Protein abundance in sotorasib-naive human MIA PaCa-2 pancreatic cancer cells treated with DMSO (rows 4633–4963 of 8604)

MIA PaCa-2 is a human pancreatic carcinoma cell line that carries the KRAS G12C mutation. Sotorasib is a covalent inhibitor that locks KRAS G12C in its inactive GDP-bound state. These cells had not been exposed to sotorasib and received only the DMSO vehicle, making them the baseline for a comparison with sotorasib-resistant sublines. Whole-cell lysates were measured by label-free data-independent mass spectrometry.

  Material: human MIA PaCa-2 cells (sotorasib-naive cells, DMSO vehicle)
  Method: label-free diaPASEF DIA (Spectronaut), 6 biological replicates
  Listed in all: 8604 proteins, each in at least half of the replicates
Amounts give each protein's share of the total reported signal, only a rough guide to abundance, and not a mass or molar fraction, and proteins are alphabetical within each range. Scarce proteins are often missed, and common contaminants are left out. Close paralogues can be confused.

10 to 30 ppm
AAGAB; ABCC4; ACOX3; ACTR5; ADA; ADAM17; ADD3; ADIRF; AFAP1; AGAP3; AGPAT3; AIRIM; ALAD; ALKBH4; AMOTL1; ANK2; AP5Z1; APOBEC3C; APOE; ARHGEF12.
ARIH2; ARK2N; ARL14EP; ARRDC3; ASCC1; ASPHD1; ATAD2B; ATG5; ATM; ATRN; BAG5; BCKDK; BRD1; BRD3; BRK1; BUB1B; C18orf21; C19orf25; C1orf174; C1orf52.
C2orf69; CALCOCO2; CAMK2D; CAPN7; CARMIL1; CBLL1; CCDC50; CCDC90B; CCNY; CD58; CD81; CDH17; CENPC; CENPT; CEP192; CEP41; CERT1; CHMP2B; CIZ1; CKAP2.
CLDN11; CLIP2; CLYBL; CMTR2; CNEP1R1; CNOT4; COG2; COL1A2; COQ8B; COX14; COX16; COX17; CPNE7; CRIPT; CRYL1; CSTF2T; CTDSP1; CTU1; CUEDC2; CXADR.
CXorf38; CYP27A1; DBNDD1; DCAF4; DES; DESI1; DGUOK; DIAPH3; DLG5; DNAJC1; DPEP1; DPP7; DYM; EAPP; EDEM3; ELMOD2; EPM2AIP1; EPN2; ESCO2; EXOC6B.
EXOC8; FAIM; FAM111B; FAM177A1; FAM20B; FANCA; FBXL6; FBXO11; FBXO3; FER1L4; FIBP; FN3KRP; FNBP1; FTSJ1; GALNS; GDAP2; GOLGA4; GOLPH3L; GPAT4; GPATCH1.
GPATCH11; GPATCH2; GPATCH8; GTF2A1; GTF2H5; GUCY2C; HAGH; HAUS5; HELZ2; HERC2; HLCS; HMGN1; HNMT; IFT25; IFT27; IMPA2; INPPL1; IPO13; IRAK4; ISG15.
ITGA5; KCTD10; KDSR; KIF3A; KLHDC4; KLHL15; KMT2D; KNL1; KNOP1; KNSTRN; LAMA2; LAMTOR5; LGMN; LIX1L; LMBR1; LPCAT2; LRCH4; LRRFIP2; LRSAM1; LTBR.
MALSU1; MAN1A2; MAN1B1; MAN2B1; MAP4K5; MBTPS2; MCUR1; MED11; MED25; MED30; MED6; METTL9; MGAM2; MGAT4B; MIB1; MICALL1; MLKL; MOB3A; MSH4; MSMO1.
MTTP; MYO19; MYO1B; NAA30; NABP2; NACC2; NAGLU; NDUFS4; NEDD1; NEDD4; NF1; NFXL1; NHERF2; NIPSNAP3A; NLRX1; NME6; NME7; NOMO1; NUP42; OMA1.
OSBPL2; OVCA2; PALS1; PCF11; PDRG1; PHC2; PHF19; PHKA1; PIAS2; PIP4K2C; POLR2J; POLR3B; POMGNT1; POMP; PPDPF; PPFIBP1; PPIC; PPP2R5A; PPP4R3B; PTGR2.
PTK7; PTPRA; RAB11FIP5; RAB22A; RAB3D; RABEP1; RABGEF1; RAI1; RAPH1; RASA1; RBPJ; RELCH; RHPN2; RMND1; RNASEH1; RNASEH2B; RNF214; RNF25; RSAD1; RWDD4.
SCAF11; SCD5; SDR39U1; SEC24D; SERINC1; SETX; SGF29; SHOC2; SIRT2; SIRT5; SLC25A40; SLC30A6; SLC30A9; SLC39A1; SLC6A6; SLC7A6OS; SLC9A6; SLMAP; SMAP1; SMARCE1.
SMDT1; SMYD3; SNUPN; SNX15; SPAST; SPC25; SRA1; STAU2; SUDS3; SUMF1; TACC2; TACC3; TAF10; TAF7; TASOR2; TBC1D24; TCTN3; TEFM; TGFBRAP1; TGS1.
TIMM8B; TLCD1; TMEM131; TMEM68; TMF1; TMX4; TOM1; TOM1L2; TRAPPC8; TRAPPC9; TRIM5; TRIOBP; TRPC4AP; TSC22D1; TTI1; TUT1; TXNL4B; UBE2T; UIMC1; UPRT.
USP16; USP32; USP34; VARS2; VIPAS39; VMA12; VPS28; VPS39; WARS2; WDR45B; WDR81; WDR89; WDR91; WWTR1; XPA; XRCC3; YEATS4; YPEL5; YTHDF1; ZBTB2.
ZBTB7A; ZDHHC20; ZDHHC7; ZFAND1; ZFP36L2; ZNF384; ZNF451; ZNF579; ZNF800; ZNHIT3; ZZEF1.